**Homo sapiens Angiopoietin-1 (ANGPT1)**

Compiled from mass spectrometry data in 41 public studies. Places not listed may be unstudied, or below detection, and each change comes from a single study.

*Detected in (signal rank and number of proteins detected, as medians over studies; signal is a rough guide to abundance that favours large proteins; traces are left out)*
- blood serum: #400 of 1300 (1 study)
- blood platelets: #1000 of 2600 (4 studies, 490 to 1300)
- platelets: #1200 of 3500 (5 studies, 900 to 1800)
- placenta barrier model: #2400 of 7000 (1 study)
- peripheral blood mononuclear cells: #2400 of 6500 (2 studies, 2100 to 2700)
- heart left ventricle: #2600 of 5500 (1 study)
- dental pulp stem cells: #2500 of 4400 (1 study)
- iPSC-derived cardioids: #2700 of 4600 (1 study)
- mesangial cells: #3500 of 6800 (1 study)
- mesenchymal stem cells: #3700 of 6300 (1 study)
- BJ-5ta cells: #4100 of 6400 (1 study)
- iPSC-derived cardiomyocytes: #4200 of 6000 (1 study)
- cardiac organoids: #4500 of 6600 (1 study)
- MDA-MB-231 cells: #6100 of 9400 (1 study)

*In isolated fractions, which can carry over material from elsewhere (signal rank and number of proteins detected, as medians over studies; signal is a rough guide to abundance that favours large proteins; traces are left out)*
- platelets, secretome: #230 of 1900 (1 study)
- dental pulp stem cells, culture medium: #340 of 2300 (1 study)
- mesenchymal stromal cells, extracellular vesicles: #400 of 2200 (1 study)
- HFFF-TERT fibroblasts, cell surface: #320 of 1200 (1 study)
- iPSC-derived cardiomyocytes, culture medium: #410 of 1500 (1 study)
- iPSC-derived astrocytes, culture medium: #630 of 3100 (1 study)
- stem cells from human exfoliated deciduous teeth, culture medium: #530 of 2100 (1 study)
- bone marrow mesenchymal stromal cells, culture medium: #550 of 1900 (1 study)

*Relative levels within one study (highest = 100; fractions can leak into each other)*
- SEM cells 100, CCRF-CEM cells 68, MOLT-13 cells 24, COG-LL-332h cells 21, down to KARPAS-45 cells 10

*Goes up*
- term vs second trimester gestation [extracellular vesicles isolated from human amniotic fluid]: 5.4-fold (n=6)
- HIV-1 and SARS-CoV-2 co-infection vs mock [primary human brain astrocytes cultured from healthy cortical tissue]: 1.3-fold (n=3)
- MG132 (from 2 h after infection) vs no MG132, in vaccinia virus infection at 12 h [human HFFF-TERT fibroblasts]: 1.6-fold (n=3)
- serum starvation (0.01% FBS, 1 day) vs complete medium [proliferative early-passage human IMR90 lung fibroblasts]: quantified only in Starvation (n=3)
- day 4 of differentiation vs day 0 iPSCs [human Ff-I01 iPSCs differentiated into hepatocyte-like cells in 2D culture]: 4.5-fold (n=2)
- day 7 of differentiation vs day 0 iPSCs [human Ff-I01 iPSCs differentiated into hepatocyte-like cells in 2D culture]: 5-fold (n=3)
- day 9 of differentiation vs day 0 iPSCs [human Ff-I01 iPSCs differentiated into hepatocyte-like cells in 2D culture]: 9.8-fold (n=3)
- day 11 of differentiation vs day 0 iPSCs [human Ff-I01 iPSCs differentiated into hepatocyte-like cells in 2D culture]: 14-fold (n=3); this study has 3 more such comparisons
- talazoparib (50 nM, 48 h) vs DMSO [human MEL202 uveal melanoma cells with SF3B1 R625G mutation]: 2.1-fold (n=3)
- reconditioning with whole blood vs decellularized [tissue-engineered human veins]: 2.2-fold (n=15)
- aging vs control [human WI-38 fibroblast cells]: 3.7-fold

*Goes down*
- CHIR99021 plus IFN-gamma vs untreated [concentrated conditioned medium of human bone marrow-derived multipotent stromal cells cultured in serum-free medium]: 1.7-fold (n=4)
- CHIR99021 plus IFN-gamma vs IFN-gamma alone [concentrated conditioned medium of human bone marrow-derived multipotent stromal cells cultured in serum-free medium]: 1.5-fold (n=4)
- Sendai virus (8 h) vs uninfected [human fibroblast cells]: 1.3-fold (n=2)
- large cell carcinoma vs adenocarcinoma [early-stage non-small cell lung cancer tumours]: 1.3-fold (n=22)

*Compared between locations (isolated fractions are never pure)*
- extracellular vesicle fraction vs soluble factor fraction [serum-free conditioned medium of human MRC5 lung fibroblasts]: 9.7-fold lower (n=5)